DNA mismatch repair protein MutH (mutH), Escherichia coli [P06722]

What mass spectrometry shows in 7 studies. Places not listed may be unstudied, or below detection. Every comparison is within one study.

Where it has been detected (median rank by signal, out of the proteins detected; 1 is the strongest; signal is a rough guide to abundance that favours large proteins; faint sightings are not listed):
- cultured cells [rank 1200 of 2200 (5 studies, 990 to 1600)]

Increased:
- Escherichia coli ATCC 25922 grown to early stationary phase in Mueller-Hinton broth; nitroxoline-resistant mutant M7 vs wild type: 2.5x (n=4)

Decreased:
- Escherichia coli ATCC 25922 cells grown in LB to early stationary phase; corramycin (0.125x MIC) vs DMSO: 2x (n=4)
- soluble fraction of E. coli delta metC cells grown in minimal medium to stationary phase; Resc4 expression vs natural metC expression: 1.6x (n=3)